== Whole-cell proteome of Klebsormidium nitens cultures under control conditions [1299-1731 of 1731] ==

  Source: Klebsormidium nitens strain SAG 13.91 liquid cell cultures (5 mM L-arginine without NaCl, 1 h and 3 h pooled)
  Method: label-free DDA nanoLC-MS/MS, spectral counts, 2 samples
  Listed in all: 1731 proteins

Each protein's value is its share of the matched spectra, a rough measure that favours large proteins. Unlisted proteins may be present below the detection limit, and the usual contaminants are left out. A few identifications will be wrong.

Gene name,Protein name,Amount (%),Seen in
KFL_004130030,Uncharacterized protein,0.019,2/2
KFL_001360160,Transmembrane 9 superfamily member,0.019,2/2
KFL_005660070,26S proteasome regulatory subunit N6,0.019,2/2
KFL_002220180,Pathogen-related protein,0.019,2/2
KFL_002290170,ABC transporter domain-containing protein,0.019,2/2
KFL_001110010,Putative phosphotyrosine protein phosphatase I superfamily/ARSENATE REDUCTASE,0.019,2/2
KFL_000140070,Serine/threonine protein phosphatase 2A regulatory subunit,0.019,2/2
KFL_000900280,26S proteasome subunit RPN8,0.019,2/2
KFL_012870010,Ubiquitin-like domain-containing protein,0.019,2/2
KFL_006270050,Uncharacterized protein,0.019,2/2
KFL_006250040,Uncharacterized protein,0.019,2/2
KFL_001770050,T-complex protein 1 subunit zeta,0.019,1/2
KFL_001220100,Ferric reductase,0.016,1/2
KFL_009470010,Serine/threonine-protein phosphatase,0.016,2/2
KFL_005320060,Mitochondrial F1F0-ATP synthase subunit delta/ATP16,0.016,2/2
KFL_000600350,Polyphosphate glucokinase ppgK,0.016,2/2
KFL_000480460,Uncharacterized protein,0.016,2/2
KFL_000760300,Carbon-nitrogen hydrolase,0.016,2/2
KFL_002240080,NOL1/NOP2/sun family protein,0.016,2/2
KFL_000130330,Fumarylacetoacetate hydrolase family,0.016,2/2
KFL_002060150,Eukaryotic translation initiation factor 3 subunit H,0.016,2/2
KFL_000740240,Uncharacterized protein,0.016,2/2
KFL_004220130,"Alpha-1,4 glucan phosphorylase",0.016,2/2
KFL_002390140,homoserine kinase,0.016,2/2
KFL_002870170,Chloroplast ribosomal protein L27,0.016,2/2
KFL_008810020,WD-40 repeat family protein,0.016,2/2
KFL_001500080,L-ascorbate peroxidase,0.016,2/2
KFL_008490050,Coiled-coil domain-containing protein 12,0.016,2/2
KFL_003320070,FAD dependent oxidoreductase domain-containing protein,0.016,2/2
KFL_005160070,Phosphoglycerate mutase family protein,0.016,2/2
KFL_002730100,dihydroorotase,0.016,2/2
KFL_002010210,Armadillo-like repeats domain-containing protein,0.016,2/2
KFL_000980140,DUF3700 domain-containing protein,0.016,2/2
KFL_005230070,Nucleosome remodeling factor subunit CAF1/NURF55/MSI1,0.016,2/2
KFL_002370050,40S ribosomal protein S28,0.016,2/2
KFL_000050210,Ubiquinol cytochrome c reductase subunit RIP1,0.016,2/2
KFL_011080020,Uncharacterized protein,0.016,2/2
KFL_004340070,THO complex subunit 4,0.016,2/2
KFL_000650070,hydroxyacylglutathione hydrolase,0.016,2/2
KFL_000430210,peptidylprolyl isomerase,0.016,2/2
KFL_003400010,folate gamma-glutamyl hydrolase,0.016,2/2
KFL_000890330,Uncharacterized protein,0.016,2/2
KFL_003090130,Small nuclear ribonucleoprotein E,0.016,2/2
KFL_003750070,Uncharacterized protein,0.016,2/2
KFL_003690100,Lipoprotein,0.016,2/2
KFL_001050080,Chlorophyllase,0.016,2/2
KFL_000810225,Uncharacterized protein,0.016,2/2
KFL_000710020,Uncharacterized protein,0.016,2/2
KFL_005270060,Maltase,0.016,2/2
KFL_004680040,Sm protein B,0.016,2/2
KFL_002130230,Uncharacterized protein,0.016,2/2
KFL_001500100,Thylakoid protein assisting PS1 assembly with Ycf3,0.016,2/2
KFL_010910010,methylmalonate-semialdehyde dehydrogenase (CoA acylating),0.016,2/2
KFL_002820210,HSP20-like chaperones superfamily protein,0.016,2/2
KFL_001990140,40S ribosomal protein S26,0.016,2/2
KFL_002230020,Anoctamin transmembrane domain-containing protein,0.016,2/2
KFL_001800170,Alcohol dehydrogenase (NADP+),0.016,2/2
KFL_001150190,Phosphate transporter,0.016,2/2
KFL_000680350,Chloroplast SRP receptor,0.016,2/2
KFL_005310070,pyridoxal 5'-phosphate synthase,0.016,2/2
KFL_001730040,RNA helicase,0.016,2/2
KFL_001980250,3-isopropylmalate dehydratase,0.016,2/2
KFL_005020060,Phosphoglycerate mutase family protein,0.016,2/2
KFL_000710230,Peptidyl-prolyl cis-trans isomerase,0.016,2/2
KFL_000100290,Uncharacterized protein,0.016,2/2
KFL_000240210,tRNA-binding domain-containing protein,0.016,2/2
KFL_002750150,Starch binding domain containing protein,0.016,2/2
KFL_001880130,4-hydroxy-tetrahydrodipicolinate reductase,0.016,2/2
KFL_004800100,EGF-like domain-containing protein,0.016,2/2
KFL_008270030,Calcium-binding tetratricopeptide family protein,0.016,2/2
KFL_012220020,Myosin heavy chain,0.016,2/2
KFL_000080520,Ubiquinol-cytochrome c reductase subunit 7,0.016,2/2
KFL_000480400,Sorbitol dehydrogenase,0.016,2/2
KFL_002170150,RNAse L inhibitor,0.016,2/2
KFL_003230150,Uncharacterized protein,0.016,2/2
KFL_003000140,Uncharacterized protein,0.016,2/2
KFL_000280140,Uncharacterized protein,0.016,2/2
KFL_002220210,ornithine aminotransferase,0.016,2/2
KFL_000880110,Peptide chain release factor 1,0.016,2/2
KFL_001370070,Translation initiation factor eIF2B subunit beta,0.016,2/2
KFL_000300320,Uncharacterized protein,0.016,2/2
KFL_001140200,Eukaryotic translation initiation factor 3 subunit E,0.016,2/2
KFL_000100530,Tryptophan synthase beta chain-like PALP domain-containing protein,0.016,2/2
KFL_008350050,Mitochondrial ATP synthase g subunit family protein,0.016,2/2
KFL_001090140,Pre-mRNA splicing factor PRP21 like protein,0.016,2/2
KFL_000520070,Xanthine dehydrogenase,0.016,2/2
KFL_001050190,fructose-bisphosphatase,0.016,2/2
KFL_002640060,Phosphoribosyl transferase,0.016,2/2
KFL_007530080,PPM-type phosphatase domain-containing protein,0.016,2/2
KFL_014340020,Biotin carboxylase,0.016,2/2
KFL_004790010,Polygalacturonase,0.016,2/2
KFL_006060020,Ferredoxin,0.016,2/2
KFL_002000060,TPM domain-containing protein,0.016,2/2
KFL_008180020,26S proteasome regulatory subunit N9,0.016,2/2
KFL_001600220,Uncharacterized protein,0.016,2/2
KFL_001420160,Calcium-transporting ATPase,0.016,2/2
KFL_000500130,DEP domain-containing protein,0.016,2/2
KFL_001940060,Tetraspanin family protein,0.016,2/2
KFL_002220130,UDP-glucose 4-epimerase,0.016,2/2
KFL_009060030,RNA-binding protein,0.016,2/2
KFL_005970030,AAA+ ATPase domain-containing protein,0.016,2/2
KFL_000720160,glutamine--fructose-6-phosphate transaminase (isomerizing),0.016,2/2
KFL_002070130,Haloacid dehalogenase-like hydrolase (HAD)-superfamily hydrolase subfamily IA,0.016,2/2
KFL_001060060,Regulatory particle AAA-ATPase,0.016,2/2
KFL_000680260,Peptidase m48 domain protein,0.016,2/2
KFL_000040290,ARM repeat superfamily protein,0.016,2/2
KFL_000100490,ADP-ribosylation factor-like protein 1,0.016,2/2
KFL_004510100,Uncharacterized protein,0.015,1/2
KFL_002830230,ANTH/ENTH domain containing protein,0.015,1/2
KFL_000490310,Regulator of chromosome condensation,0.013,1/2
KFL_004960010,Uncharacterized protein,0.013,1/2
KFL_000800050,Uncharacterized protein,0.013,1/2
KFL_000320320,aspartate--tRNA ligase,0.013,1/2
KFL_000830210,SNW domain-containing protein,0.013,1/2
KFL_001380050,DUF4057 domain-containing protein,0.013,1/2
KFL_001220150,histidinol dehydrogenase,0.013,2/2
KFL_004610090,SOUL heme-binding family protein,0.013,2/2
KFL_000790120,Inosine-5'-monophosphate dehydrogenase,0.013,2/2
KFL_001180180,Cyanobacterial aminoacyl-tRNA synthetase CAAD domain-containing protein,0.013,2/2
KFL_000910150,Uncharacterized protein,0.013,2/2
KFL_000620080,PCI domain-containing protein,0.013,2/2
KFL_006400030,phosphoribosylformylglycinamidine cyclo-ligase,0.013,2/2
KFL_004850010,Uncharacterized protein,0.013,2/2
KFL_006010070,5'-nucleotidase,0.013,2/2
KFL_005300050,Hyaluronan/mRNA-binding protein domain-containing protein,0.013,2/2
KFL_007590070,Enoyl-CoA hydratase,0.013,2/2
KFL_000830110,RasGAP SH3 binding protein rasputin,0.013,2/2
KFL_016720010,Cystathionine beta-synthase (CBS) family protein,0.013,2/2
KFL_000800170,Splicing factor,0.013,2/2
KFL_001480190,NAD(P)-binding Rossmann-fold superfamily protein,0.013,2/2
nad9,NADH dehydrogenase [ubiquinone] iron-sulfur protein 3,0.013,2/2
KFL_001280190,One helix protein,0.013,2/2
KFL_000090470,Uncharacterized protein,0.013,2/2
KFL_008700010,"Starch synthase, chloroplastic/amyloplastic",0.013,2/2
KFL_008420040,Stress-induced protein UVI31,0.013,2/2
KFL_001030200,Prostamide/prostaglandin F2alpha synthase,0.013,2/2
KFL_001180320,magnesium chelatase,0.013,2/2
KFL_000010740,Proteasome subunit beta,0.013,2/2
KFL_002600070,Letm1 RBD domain-containing protein,0.013,2/2
KFL_000920230,Coatomer subunit zeta,0.013,2/2
KFL_001520050,AMP-activated protein kinase glycogen-binding domain-containing protein,0.013,2/2
KFL_000690290,Ubiquitin-conjugating enzyme E2,0.013,2/2
KFL_000920090,Chloroplast ribosomal protein L11,0.013,2/2
KFL_001660010,Uncharacterized protein,0.013,2/2
chlB,Light-independent protochlorophyllide reductase subunit B,0.013,2/2
KFL_005930070,Leukotriene-A4 hydrolase,0.013,2/2
KFL_005580030,Nucleoporin 50 kDabarA,0.013,2/2
atp4,ATP synthase protein MI25,0.013,2/2
KFL_000480230,Isoamylase,0.013,2/2
KFL_000860250,Transmembrane protein,0.013,2/2
KFL_000180420,Pyridoxal phosphate (PLP)-dependent transferases superfamily protein,0.013,2/2
KFL_000140590,VASt domain-containing protein,0.013,2/2
KFL_000790150,Rer1 protein,0.013,2/2
KFL_000660300,DUF2252 domain-containing protein,0.013,2/2
KFL_000270510,Plastid long-Chain Acyl-CoA Synthetase,0.013,2/2
KFL_000670210,RRM domain-containing protein,0.013,2/2
KFL_000480140,"homogentisate 1,2-dioxygenase",0.013,2/2
KFL_000310170,Proteasome inhibitor subunit 1,0.013,2/2
KFL_000100220,Uncharacterized protein,0.013,2/2
KFL_000180310,AWPM-19-like family protein,0.013,2/2
KFL_000760090,Phospholipid:Diacylglycerol Acyltransferase,0.013,2/2
KFL_000880090,"Ribulose bisphosphate carboxylase/oxygenase activase, chloroplastic",0.013,2/2
KFL_000310110,Deflagellation inducible protein,0.013,2/2
KFL_000140330,Inositol-1-monophosphatase,0.013,2/2
KFL_000230420,Methyltransferase domain-containing protein,0.013,2/2
KFL_000210420,Thioredoxin reductase,0.013,2/2
KFL_000140140,Glutamate decarboxylase,0.013,2/2
KFL_000780350,S-adenosyl-L-methionine-dependent methyltransferases,0.013,2/2
rps9,Small ribosomal subunit protein uS9c,0.013,2/2
KFL_001470100,Ribosomal protein L7Ae,0.013,2/2
KFL_000210170,NAD(P)-binding Rossmann-fold superfamily protein,0.013,2/2
KFL_001040140,Cyclin delta-3,0.013,2/2
KFL_002470060,Fragile Histidine Triad (FHIT) protein,0.013,2/2
KFL_002150120,asparagine--tRNA ligase,0.013,2/2
KFL_004170070,Rab family GTPase,0.013,2/2
KFL_013140020,Protein kinase-like domain containing protein,0.013,2/2
KFL_003730110,116 kDa U5 small nuclear ribonucleoprotein component,0.013,2/2
KFL_006930040,Low photosystem II accumulation 3,0.013,2/2
KFL_003760130,Spermine synthase,0.013,2/2
KFL_002150140,AD domain-containing protein,0.013,2/2
KFL_005680050,Uncharacterized protein,0.013,2/2
KFL_006480010,Glycoside hydrolase family 43,0.013,2/2
KFL_003960050,Early-responsive to dehydration stress protein,0.013,2/2
KFL_003120050,pyruvate decarboxylase,0.013,2/2
KFL_006750040,AAA+ ATPase domain-containing protein,0.013,2/2
KFL_003550110,Peptidyl-prolyl cis-trans isomerase,0.013,2/2
KFL_005120090,Lactoylglutathione lyase / glyoxalase I family protein,0.013,2/2
KFL_002760110,Glycosyl hydrolase family 10,0.013,2/2
KFL_003310030,Rubisco LSMT substrate-binding domain-containing protein,0.013,2/2
KFL_004950070,Endoplasmic reticulum transmembrane protein,0.013,2/2
KFL_002730160,cysteine--tRNA ligase,0.013,2/2
KFL_008760010,Cytochrome p450,0.013,2/2
KFL_005810040,Tocopherol cyclase,0.013,2/2
KFL_004000050,SnRNP,0.013,2/2
KFL_004550080,Uncharacterized protein,0.013,2/2
KFL_003640110,Peptide-methionine (S)-S-oxide reductase,0.013,2/2
KFL_004520060,Pantetheine-phosphate adenylyltransferase,0.013,2/2
KFL_003230010,Tic22-like family protein,0.013,2/2
KFL_004700050,Rhodanese domain-containing protein,0.013,2/2
KFL_005570040,Dicarboxylate transporter 1,0.013,2/2
KFL_003980040,NAD(P)-binding domain-containing protein,0.013,2/2
KFL_002080140,transketolase,0.013,2/2
KFL_002250160,Uncharacterized protein,0.013,2/2
KFL_001210110,mannose-6-phosphate isomerase,0.013,2/2
KFL_001440090,VOC domain-containing protein,0.013,2/2
KFL_011460020,Chloroplast 50S ribosomal protein L23,0.013,2/2
KFL_009580050,SAM-dependent methyltransferase,0.013,2/2
KFL_001260190,AP-1 complex subunit gamma,0.013,2/2
KFL_008700020,Pyruvate dehydrogenase E1 component subunit alpha,0.013,2/2
KFL_008340070,Uncharacterized protein,0.013,2/2
KFL_001210140,Phosphoglycerate mutase family protein,0.013,2/2
KFL_009090010,Dicarboxylate transport 2,0.013,2/2
KFL_001120220,DUF1499 domain-containing protein,0.013,2/2
KFL_000940180,NADH-ubiquinone oxidoreductase 1 alpha subcomplex subunit 5,0.013,2/2
KFL_002050130,"Choline monooxygenase, chloroplastic",0.013,2/2
KFL_007430040,26S proteasome regulatory subunit N7,0.013,2/2
KFL_002120090,Nucleolar 27S pre-rRNA processing Urb2/Npa2 C-terminal domain-containing protein,0.013,2/2
KFL_002150110,NAD(P)-binding Rossmann-fold superfamily protein,0.013,2/2
KFL_005270050,NAD(P)H-hydrate epimerase,0.013,2/2
KFL_002220190,Diamine N-acetyltransferase,0.013,2/2
KFL_001700060,40S ribosomal protein S12,0.013,2/2
KFL_001480250,PLAC8 family protein,0.013,2/2
KFL_008110040,NADH:ubiquinone reductase (non-electrogenic),0.013,2/2
KFL_002270180,SLH domain-containing protein,0.013,2/2
KFL_000090640,Putative Pentatricopeptide repeat domain containing protein,0.012,2/2
KFL_006400020,D-glycerate 3-kinase,0.012,2/2
KFL_001070210,Uncharacterized protein,0.012,2/2
KFL_001090220,SORTING NEXIN,0.012,2/2
rps19,Small ribosomal subunit protein uS19c,0.012,2/2
KFL_000650380,Nucleoprotein TPR/MLP1 domain-containing protein,0.012,2/2
KFL_000010600,Xylose isomerase,0.012,2/2
KFL_000400210,V-type proton ATPase subunit F,0.012,2/2
KFL_000710110,Uncharacterized protein,0.012,2/2
KFL_000350160,PsbP C-terminal domain-containing protein,0.012,2/2
KFL_007650060,Ran GTPase-activating protein,0.012,2/2
KFL_006190070,Transmembrane protein,0.012,2/2
KFL_001520070,Protein kinase-like domain containing protein,0.012,2/2
KFL_007150020,Acyl carrier protein,0.012,2/2
KFL_000360390,Calcium-dependent protein kinase,0.012,2/2
KFL_000520160,Bromo-adjacent homology domain containing protein,0.012,2/2
KFL_000170230,Protein disulfide-isomerase A6,0.012,2/2
KFL_002810070,Aminopeptidase,0.012,2/2
KFL_000790010,Protein translocase subunit SecY,0.012,2/2
KFL_000290180,"Starch synthase, chloroplastic/amyloplastic",0.012,2/2
GATB,"Glutamyl-tRNA(Gln) amidotransferase subunit B, chloroplastic/mitochondrial",0.012,2/2
KFL_002040010,Uncharacterized protein,0.012,2/2
KFL_001880250,Cytochrome p450,0.012,2/2
KFL_001740060,DEK C-terminal domain-containing protein,0.012,2/2
KFL_000780140,GroES-like zinc-binding alcohol dehydrogenase family protein,0.012,2/2
KFL_005210050,PLAC8 family protein,0.012,2/2
KFL_000850350,Phosphotransferase,0.012,1/2
KFL_000030220,Germin-like protein,0.012,1/2
KFL_003660040,Fungal lipase-like domain-containing protein,0.012,1/2
KFL_003100060,Protein FAM184A/B N-terminal domain-containing protein,0.012,1/2
KFL_003600090,leucine--tRNA ligase,0.012,1/2
KFL_001020100,U5 small nuclear ribonucleoprotein helicase,0.012,1/2
KFL_001510040,NmrA-like domain-containing protein,0.012,1/2
KFL_000180280,Uncharacterized protein,0.012,1/2
KFL_000660310,Short chain dehydrogenase/reductase protein,0.012,1/2
KFL_001090020,S-formylglutathione hydrolase,0.012,1/2
KFL_000280530,C2 domain containing protein,0.012,1/2
KFL_000420150,SMP-30/Gluconolactonase/LRE-like region domain-containing protein,0.012,1/2
KFL_003230020,Uncharacterized protein,0.0095,1/2
KFL_003380070,Uncharacterized protein,0.0095,1/2
KFL_004850040,Myo-inositol-1-phosphate synthase,0.0095,1/2
KFL_000830390,xanthine dehydrogenase,0.0095,1/2
KFL_006160030,Ribonuclease,0.0095,1/2
KFL_001110200,Uncharacterized protein,0.0095,1/2
KFL_003130070,"Isovaleryl-CoA dehydrogenase, mitochondrial",0.0095,1/2
KFL_001840100,Glycoside hydrolase family 79 protein,0.0095,1/2
KFL_007960080,Uncharacterized protein,0.0095,1/2
KFL_000270240,Catalase,0.0095,1/2
KFL_000570160,DUF7912 domain-containing protein,0.0095,1/2
KFL_005370060,FeS assembly protein SufD or SufB,0.0095,1/2
KFL_002400110,Chloroplast ribosomal protein L15,0.0095,1/2
KFL_001790020,THUMP domain-containing protein,0.0094,2/2
KFL_002070040,allantoinase,0.0094,2/2
KFL_000540160,Splicing factor U2af large subunit,0.0094,2/2
KFL_003060090,Translation initiation factor IF-3,0.0094,2/2
KFL_000790450,Uncharacterized protein,0.0094,2/2
KFL_006960030,Dipeptidyl peptidase 3,0.0094,2/2
KFL_000510230,adenylate kinase,0.0094,2/2
KFL_002380100,Photosystem II reaction center Psb28 protein,0.0094,2/2
KFL_003770050,ER-Golgi vesicle-tethering protein p115,0.0094,2/2
KFL_000690020,4-(cytidine 5'-diphospho)-2-C-methyl-D-erythritol kinase,0.0094,2/2
KFL_002680170,40S ribosomal protein S21,0.0094,2/2
KFL_000440330,LsmAD domain-containing protein,0.0094,2/2
KFL_000640110,Peroxiredoxin,0.0094,2/2
KFL_007220050,isoleucine--tRNA ligase,0.0094,2/2
KFL_001600060,Chloroplast 50S ribosomal protein L14,0.0094,2/2
KFL_001850190,DNA replication factor,0.0094,2/2
KFL_002330050,ATP-dependent Clp protease proteolytic subunit,0.0094,2/2
KFL_008300050,CCHC-type domain-containing protein,0.0094,2/2
KFL_001060080,PsbP family protein,0.0094,2/2
KFL_001900070,Nucleoside phosphorylase domain-containing protein,0.0094,2/2
KFL_001110180,ATP-dependent Clp protease proteolytic subunit,0.0094,2/2
KFL_000940260,Heat shock protein,0.0094,2/2
KFL_000810020,Dual specificity protein phosphatase family protein,0.0094,2/2
KFL_000160300,4a-hydroxytetrahydrobiopterin dehydratase,0.0094,2/2
KFL_000940060,Glutaredoxin domain-containing protein,0.0094,2/2
KFL_001140110,Proliferating cell nuclear antigen,0.0094,2/2
KFL_000620200,Putative L-ascorbate oxidase,0.0094,2/2
KFL_000560170,Uncharacterized protein,0.0094,2/2
KFL_000360250,Sorting nexins and related PX domain-containing proteins,0.0094,2/2
KFL_001770170,PITH domain-containing protein,0.0094,2/2
KFL_007340060,"2-C-methyl-D-erythritol 2,4-cyclodiphosphate synthase",0.0094,2/2
KFL_001340100,Universal stress protein family protein,0.0094,2/2
KFL_005740080,DUF4336 domain-containing protein,0.0094,2/2
KFL_000120180,Iron-binding zinc finger CDGSH type domain-containing protein,0.0094,2/2
KFL_000320360,Histidine triad family protein,0.0094,2/2
KFL_005450090,Peptidyl-tRNA hydrolase,0.0094,2/2
KFL_000360060,EF-hand domain-containing protein,0.0094,2/2
KFL_000530030,Uncharacterized protein,0.0094,2/2
KFL_004780040,SnoaL-like domain-containing protein,0.0094,2/2
KFL_000230430,Methyltransferase domain-containing protein,0.0094,2/2
KFL_000200040,Peptide deformylase,0.0094,2/2
KFL_006070030,Long-chain-fatty-acid--CoA ligase,0.0094,2/2
KFL_001140260,Uncharacterized protein,0.0094,2/2
KFL_006870030,3-phosphoshikimate 1-carboxyvinyltransferase,0.0094,2/2
KFL_007260070,Uncharacterized protein,0.0094,2/2
KFL_004860020,Electron transfer flavoprotein subunit alpha,0.0094,2/2
KFL_007510020,Tudor domain-containing protein,0.0094,2/2
KFL_000020330,NAD-dependent epimerase/dehydratase domain-containing protein,0.0094,2/2
KFL_006470040,glycine--tRNA ligase,0.0094,2/2
KFL_005730050,Gfo/Idh/MocA-like oxidoreductase N-terminal domain-containing protein,0.0094,2/2
KFL_003230060,DUF3298 domain-containing protein,0.0094,2/2
KFL_004680100,Methylmalonyl-CoA/ethylmalonyl-CoA epimerase,0.0094,2/2
KFL_009140020,Dirigent protein,0.0094,2/2
rpl2,Large ribosomal subunit protein uL2c,0.0094,2/2
KFL_000160080,Uncharacterized protein,0.0094,2/2
KFL_005360070,Lycopene epsilon cyclase,0.0094,2/2
KFL_004930020,Uncharacterized protein,0.0094,2/2
KFL_006020040,Costars domain-containing protein,0.0094,2/2
KFL_001410290,Glycoside hydrolase family 5,0.0094,2/2
KFL_000930330,Mechanosensitive ion channel protein,0.0094,2/2
ORF502,ORF502,0.0094,2/2
KFL_002880050,Vacuolar protein sorting-associated protein 28 homolog,0.0094,2/2
KFL_004190080,Small ribosomal subunit protein uS5c,0.0094,2/2
KFL_004580010,methionine--tRNA ligase,0.0094,2/2
KFL_005600080,RNA ligase,0.0094,2/2
KFL_000220210,Cupin type-2 domain-containing protein,0.0094,2/2
KFL_006190090,Uncharacterized protein,0.0094,2/2
KFL_000180610,AB hydrolase-1 domain-containing protein,0.0093,2/2
KFL_000440310,Histidine triad family protein,0.0093,2/2
KFL_008330010,Methyltransferase domain-containing protein,0.0093,2/2
KFL_014730010,SGNH hydrolase-type esterase domain-containing protein,0.0093,2/2
KFL_000960200,Branched-chain-amino-acid aminotransferase,0.0093,2/2
KFL_000170600,NmrA-like negative transcriptional regulator family protein,0.0093,2/2
KFL_000150440,Phytanoyl-CoA dioxygenase,0.0093,2/2
KFL_000020140,ATMRK serine/threonine protein kinase-like domain,0.0093,2/2
rps7,Small ribosomal subunit protein uS7c,0.0093,2/2
rpl20,Large ribosomal subunit protein bL20c,0.0093,2/2
KFL_006320070,4-hydroxy-4-methyl-2-oxoglutarate aldolase,0.0093,2/2
KFL_000920030,Uncharacterized protein,0.0093,2/2
ndhFb,"NAD(P)H-quinone oxidoreductase subunit 5, chloroplastic",0.0093,2/2
rps8,Small ribosomal subunit protein uS8c,0.0093,2/2
KFL_000210120,Dynein light chain,0.0093,2/2
KFL_003720110,Protein CASP,0.0093,2/2
KFL_000740110,ARM repeat superfamily protein,0.0093,2/2
KFL_004890080,Uncharacterized protein,0.0093,2/2
KFL_000850140,RNA-binding (RRM/RBD/RNP motifs) family protein,0.0093,2/2
KFL_001980230,Vacuolar protein sorting-associated protein 35,0.0093,2/2
KFL_004260100,riboflavin kinase,0.0093,2/2
KFL_001250130,GMP synthase [glutamine-hydrolyzing],0.0093,2/2
KFL_002160140,GDP-GTP exchange factor,0.0093,2/2
KFL_005720040,Phosphate acetyltransferase,0.0093,2/2
KFL_001300010,Peptidase S49 domain-containing protein,0.0093,2/2
KFL_002140160,"Chlorophyll a-b binding protein, chloroplastic",0.0093,2/2
KFL_003670030,S-adenosyl-L-methionine-dependent methyltransferases superfamily protein,0.0093,2/2
KFL_001800180,phosphoribosylglycinamide formyltransferase 1,0.0093,2/2
KFL_002060190,Uncharacterized protein,0.0093,2/2
KFL_002860090,Aromatic aldehyde synthase,0.0093,2/2
KFL_002130060,Phosphoribosylanthranilate transferase,0.0093,2/2
KFL_002780100,SnoaL-like domain-containing protein,0.0093,2/2
KFL_000370330,NUDIX family protein,0.0093,2/2
KFL_002700210,3-ketodihydrosphingosine reductase,0.0093,2/2
KFL_003870120,Uncharacterized protein,0.0093,2/2
KFL_002920180,Eukaryotic translation initiation factor 3 subunit I,0.0093,2/2
KFL_001650160,VWFA domain-containing protein,0.0093,2/2
KFL_003180060,Pheophorbide a oxygenase family protein,0.0093,2/2
KFL_004390040,Isoamylase,0.0093,2/2
KFL_000480180,"1,4-alpha-glucan branching enzyme",0.0093,2/2
KFL_001280230,HVA22-like protein,0.0093,2/2
KFL_008310010,Uncharacterized protein,0.0093,2/2
KFL_000170440,Oleosin,0.0093,2/2
KFL_006250020,Chloroplast outer envelope translocon protein,0.0093,2/2
KFL_000380300,Putative RNA recognition motif containing protein,0.0093,2/2
KFL_000390160,60S ribosomal protein L24,0.0093,2/2
KFL_006060100,Serine/threonine-protein phosphatase,0.0093,2/2
KFL_000460360,Uncharacterized protein,0.0093,2/2
KFL_000620170,ATP-dependent Clp protease proteolytic subunit,0.0093,2/2
KFL_005910040,CCAAT-binding factor subunit C,0.0093,2/2
KFL_006700020,Protein transport protein sec61 beta subunit,0.0093,2/2
KFL_000500080,Uncharacterized protein,0.0093,2/2
KFL_005430020,UMP-CMP kinase,0.0093,2/2
KFL_000600040,Aspartyl/glutamyl-tRNA amidotransferase subunit A,0.0093,2/2
KFL_000890180,Calcium-binding EF-hand family protein,0.0093,2/2
KFL_004740010,NADP-dependent oxidoreductase domain-containing protein,0.0093,2/2
KFL_006110030,AP complex subunit sigma,0.0093,2/2
KFL_002080030,CRAL-TRIO domain-containing protein,0.0093,1/2
KFL_003940050,Guanylate-binding protein,0.0093,1/2
KFL_003970120,Uncharacterized protein,0.0093,1/2
KFL_002790090,Mitochondrial oxidative phosphorylation uncoupling protein,0.0093,1/2
KFL_002760130,ABC transporter G family,0.0093,1/2
KFL_004770020,YqaJ viral recombinase domain-containing protein,0.0093,1/2
KFL_004860080,Uncharacterized protein,0.0093,1/2
KFL_005800010,X-domain of DnaJ-containing protein,0.0093,1/2
KFL_004790060,MICOS complex subunit MIC60,0.0093,1/2
KFL_004540040,Uncharacterized protein,0.0093,1/2
KFL_005310090,Uncharacterized protein,0.0093,1/2
KFL_009360020,Uncharacterized protein,0.0093,1/2
KFL_003260130,Sugar phosphate transporter domain-containing protein,0.0093,1/2
KFL_003560140,Regulatory particle triple-A ATPase,0.0093,1/2
KFL_002000080,Thiamine pyrimidine synthase,0.0093,1/2
KFL_002740140,Long-chain-fatty-acid--CoA ligase,0.0093,1/2
KFL_000240230,Acyl CoA Binding Protein,0.0093,1/2
KFL_001180250,shikimate kinase,0.0093,1/2
KFL_000230150,Uncharacterized protein,0.0093,1/2
KFL_000610110,Ubiquinol oxidase,0.0093,1/2
KFL_000300210,Haloacid dehalogenase-like hydrolase superfamily hydrolase subfamily IG 5'-nucleotidase,0.0093,1/2
KFL_001720060,Acireductone dioxygenase,0.0093,1/2
KFL_000040220,Zinc-binding oxidoreductase,0.0093,1/2
KFL_000210530,Putative Pentatricopeptide repeat domain containing protein,0.0093,1/2
KFL_000230060,Regulatory protein MLP and related LIM proteins,0.0093,1/2
KFL_000310350,Transmembrane protein,0.0093,1/2
KFL_001750100,Methylthioribose-1-phosphate isomerase,0.0093,1/2
KFL_000730310,Protein kinase-like domain containing protein,0.0093,1/2
KFL_000860120,Glycerol-3-phosphatase,0.0093,1/2
KFL_000340010,Ubiquitin-like domain-containing protein,0.0093,1/2
KFL_000930190,26S proteasome non-ATPase regulatory subunit 2 homolog,0.0093,1/2
KFL_000720300,Trigalactosyldiacylglycerol 2,0.0093,1/2
KFL_001420050,Alcohol dehydrogenase (NADP+),0.0093,1/2
KFL_015000010,Uncharacterized protein,0.0093,1/2